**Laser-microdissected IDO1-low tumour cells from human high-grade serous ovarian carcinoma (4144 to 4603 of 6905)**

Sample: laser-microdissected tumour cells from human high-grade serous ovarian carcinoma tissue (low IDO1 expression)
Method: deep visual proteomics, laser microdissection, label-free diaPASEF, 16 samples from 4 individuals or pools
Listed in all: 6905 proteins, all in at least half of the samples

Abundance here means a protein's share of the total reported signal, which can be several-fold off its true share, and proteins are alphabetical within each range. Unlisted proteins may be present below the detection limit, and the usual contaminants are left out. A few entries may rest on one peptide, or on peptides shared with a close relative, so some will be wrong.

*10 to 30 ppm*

A2ML1
ABCB10
ACOT11
ACP3
ACSL1
ACSL5
ADD2
ADO
ADSS1
AGO3
AGPAT5
AHDC1
AK6
AKAP9
ALG11
ALG5
ANKS1A
APH1A
APOBEC3F
APOC1
APOC2
ARB2A
ARFGEF2
ARHGAP26
ARHGEF16
ARHGEF5
ARID2
ARL6IP6
ARRB1
ASCC1
ASCC2
ATF7IP
ATN1
ATP8B1
ATP9A
ATXN2
ATXN3
AUP1
AURKB
BAG1
BCKDHB
BEND3
BLOC1S3
BORCS5
BPGM
BRCC3
BSDC1
BST1
BTD
C1GALT1
C2orf49
C2orf88
C5orf24
CASK
CASP10
CBL
CBX4
CCDC127
CCDC51
CCDC86
CCDC97
CCNH
CD248
CD99
CDC123
CDC27
CDCA8
CDK5RAP1
CDKN2AIPNL
CEBPB
CENPC
CEP131
CERS2
CHKB
CHMP4A
CIT
CLASP1
CLDN12
CLGN
COG7
COL3A1
COMMD3
COMTD1
COQ3
COQ8B
COX7A2L
CPA4
CRAT
CRBN
CRYL1
CRYZL1
CSNK1G1
CTDNEP1
CTDP1
CTH
CTSG
CTSS
CXXC1
CYBA
CYFIP2
CYHR1
CYP2S1
D2HGDH
DCAF6
DDX31
DECR2
DENND2B
DENND4C
DES
DHPS
DHX38
DLGAP4
DNAJC25
DNMT3A
DOHH
ECHDC2
ECT2
EDC3
EGLN1
ELAC2
ELL
ELMO1
ELMO3
EP300
EP400
EPHB4
EPN1
ESPN
EVPL
EXOSC8
EYA3
FAM114A1
FAM120C
FAM76B
FASTKD5
FBXO6
FCHO2
FNBP1
FNBP1L
FRYL
FZD6
GALNT3
GALNT4
GALNT6
GIMAP4
GLA
GLMN
GMEB2
GNL3L
GOLIM4
GPALPP1
GPATCH4
GPR108
GPR89A/GPR89B
GPRC5B
GRK2
GSK3A
GTF2H4
HAUS5
HDGFL3
HELZ2
HMCES
HMGN4
HSBP1
HSPA12A
IFI30
IGHA2
IGLL5
INCENP
INTS10
INTS11
INTS14
INTS9
ISCU
ITGAM
ITIH1
KDELR2
KDM3A
KHNYN
KIDINS220
KIF1B
KIF4A
KIN
KLC2
LAMTOR2
LEMD3
LOX
LRWD1
LSP1
LUC7L
MAGEC1
MAN1A2
MAN2B2
MANBA
MAP2
MAP2K6
MARCHF5
MAU2
MCAT
MDP1
MED1
MED17
MED4
METTL16
MGAT2
MGME1
Mgu
MICAL3
MICU1
MIER1
MOCS3
MORC2
MORC3
MORF4L1
MPO
MRPL1
MRPL16
MRPL49
MRPL57
MRPS15
MRPS5
MSMO1
MT-ND6
MTARC1
MTFR1L
MTIF2
MTMR1
MYO18A
MYO5B
NAAA
NAT14
NCAPD3
NCAPG
NCDN
NDE1
NDUFAF1
NDUFAF7
NEDD4L
NGLY1
NID2
NKTR
NLE1
NMD3
NOB1
NOL4L
NOM1
NPM3
NR2C2AP
NRBP1
NRBP2
NRCAM
NTHL1
NUFIP2
NUMB
NUP188
NVL
NYNRIN
OGDHL
ORC4
ORC5
OTUD4
OXR1
P3H1
PAK4
PALLD
PANK2
PARG
PAXBP1
PCDH1
PDCL3
PEG10
PEX3
PFKFB3
PGGHG
PHC3
PHF8
PHRF1
PHYHD1
PIK3R2
PIP5K1A
PLBD1
PLCD3
PLEKHA7
PLTP
PNPLA4
POLA1
POLA2
POLQ
POLR2M
POLR3A
POLR3C
POLR3D
PPFIBP1
PPP1R10
PPP2R5A
PRIM1
PRKAR1B
PRMT6
PSEN1
PSMG3
PTGES
PTPRC
PTPRG
PTRH2
PTX3
RAB23
RAB6B
RAC2
RAD9A
RANBP10
RBBP6
RBM15B
RBM26
RBM33
RBM5
RBPMS
RCC1L
RETREG2
RETREG3
RFX5
RHBDD2
RIC1
RNASEH2A
RNF181
RNF220
RNGTT
RPAP1
RPGR
RPS6KA3
RRP8
RSBN1L
RTF2
RTKN
RTN4IP1
SAP30L
SCAF1
SCAMP4
SDAD1
SDF2
SDHC
SEC24D
SEMA4B
SERPIND1
SETD1A
SH2D4A
SH3BGRL2
SH3KBP1
SHOC2
SIPA1
SIPA1L1
SIRT3
SLC12A2
SLC16A1
SLC25A17
SLC27A4
SLC29A1
SLC35F6
SLC43A3
SMAD1
SMAD4
SMAP2
SMG5
SMN1
SMYD5
SNF8
SNX17
SOX17
SP110
SP3
SPAG9
SPART
SPTB
SRGAP3
SRPK1
SRPK2
STARD10
STK26
STRBP
STRIP1
STX11
STXBP1
SULF1
SURF2
SYK
SYNE1
SYNRG
SYTL1
TAOK1
TAPBPL
TAPT1
TBC1D10B
TBC1D22A
TDP1
TERF2IP
THG1L
THUMPD3
TIMM10B
TIMMDC1
TMC4
TMCO4
TMEM14C
TMEM192
TMX2
TNIK
TOR1A
TOR1AIP2
TP53I11
TPPP3
TPX2
TRABD
TRADD
TRAF2
TRAPPC12
TRAPPC6B
TRAPPC8
TRAPPC9
TRUB1
TTC13
TTC9
TVP23C/TVP23B
TXLNG
TXN2
UBA5
UBAP2
UBE2C
UBE2R2
UBE2T
UBR3
UCK2
UCKL1
UFSP2
USP4
UTP23
UTP6
VIRMA
VMA22
VPS39
VPS53
VPS72
WASHC4
WDR4
WTAP
WWOX
XPR1
XRCC4
XYLB
YIF1A
YIPF3
YIPF6
YME1L1
ZC3HAV1L
ZDHHC5
ZHX2
ZMIZ2
ZMYM2
ZNF503
ZNF579
ZNF618
ZNF806
ZW10